Sedoheptulose

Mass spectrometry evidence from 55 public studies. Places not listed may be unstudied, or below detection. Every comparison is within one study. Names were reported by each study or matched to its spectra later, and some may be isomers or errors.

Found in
feces (Homo sapiens): 5 studies
blood serum (Mus musculus): 4 studies
urine (Homo sapiens): 3 studies
liver (Mus musculus): 3 studies
skeletal muscle (Bos taurus): 2 studies
blood plasma (Homo sapiens): 2 studies
right ventricle (Rattus norvegicus): 2 studies
edible part (Allium cepa): 1 study
edible part (Beta vulgaris): 1 study
MDCK cells (Canis lupus familiaris): 1 study
edible part (Capsicum annuum): 1 study
mother bulb (Corydalis yanhusuo): 1 study
son bulb (Corydalis yanhusuo): 1 study
edible part (Daucus carota): 1 study
fruit (Eriobotrya japonica): 1 study
edible part (Fragaria x ananassa): 1 study
glioma cells (Homo sapiens): 1 study
feces (Homo sapiens with microbial community): 1 study
neutrophils (Homo sapiens): 1 study
ovarian cancer cells (Homo sapiens): 1 study
left ventricle (Homo sapiens): 1 study
multiple myeloma cells (Homo sapiens): 1 study
cortical organoids (Homo sapiens): 1 study
glioblastoma cells (Homo sapiens): 1 study
iPSC-derived cardiomyocytes (Homo sapiens): 1 study
A549 cells (Homo sapiens): 1 study
cerebral cortex (Homo sapiens): 1 study
cerebellum (Homo sapiens): 1 study
edible part (Lactuca sativa): 1 study
edible part (Malus domestica): 1 study
feces (Mus musculus): 1 study
blood plasma (Mus musculus): 1 study
hypothalamus neurons (Mus musculus): 1 study
macrophages (Mus musculus): 1 study
kidney (Mus musculus): 1 study
cultured kidney cells (Mus musculus): 1 study
colon contents (Mus musculus): 1 study
cecal contents (Mus musculus): 1 study
colon mucosa (Mus musculus): 1 study
microglia (Mus musculus): 1 study
cortex (Mus musculus): 1 study
hippocampus (Mus musculus): 1 study
edible part (Ocimum basilicum): 1 study
rumen fluid (Ovis aries): 1 study
leaf (Panicum maximum): 1 study
fruit (Prunus armeniaca): 1 study
edible part (Prunus persica): 1 study
brain (Rattus norvegicus): 1 study
liver (Rattus norvegicus): 1 study
hippocampus (Rattus norvegicus): 1 study
blood plasma (Rattus norvegicus): 1 study
leaf (Sisymbrium officinale): 1 study
edible part (Solanum lycopersicum): 1 study
edible part (Spinacia oleracea): 1 study
cultured cells (Trypanosoma brucei brucei): 1 study
edible part (Zea mays): 1 study
feces (microbial community with Homo sapiens): 1 study

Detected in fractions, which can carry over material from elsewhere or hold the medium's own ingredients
C2C12 myotubes, culture medium (Mus musculus): 1 study

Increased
cultured bloodstream-form Trypanosoma brucei brucei strain 427 cells; MIPS15 (1 µM, 5 h) vs DMSO: 1.5-fold (n=4)
stool of people with primary Clostridioides difficile infection; week 2 vs week 1 after diagnosis: 1.6-fold (n=46)
stool of people with primary Clostridioides difficile infection; week 4 vs week 1 after diagnosis: 2.2-fold (n=36)
phloem of green ash (Fraxinus pennsylvanica) trees infested by emerald ash borer, sampled in a natural forest; infested gallery phloem vs adjacent uninfested phloem: 11-fold (n=4)
son bulbs of field-grown Corydalis yanhusuo; maturity period vs expansion period: 2.2-fold (n=3)

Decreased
luminal contents of the cecum of C57BL/6 mice; amoxicillin vs vehicle: 7-fold (n=6)
luminal contents of the colon of C57BL/6 mice; amoxicillin vs vehicle: 2.1-fold (n=5)
luminal contents of the distal small intestine of C57BL/6 mice; amoxicillin vs vehicle: 6.6-fold (n=6)
liver of adult male C57BL/6J mice; CSF1-Fc vs saline, both after 24 h fast: 4-fold (n=4)
right ventricular free wall of adult male rats; SC144 vs vehicle, both in monocrotaline rats: 1.6-fold (n=10)